Xpnpep1 (Xaa-Pro aminopeptidase 1) in Cricetulus griseus [G3IAG0]

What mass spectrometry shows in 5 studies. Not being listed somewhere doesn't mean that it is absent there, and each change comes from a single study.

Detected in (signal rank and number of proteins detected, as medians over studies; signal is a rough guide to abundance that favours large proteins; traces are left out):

• CHO-K1 cells | rank 570 of 3700 (4 studies, 200 to 1600)
• CHO cells | rank 580 of 1100 (1 study)
• CHO-K1GS cells | rank 2900 of 4700 (1 study)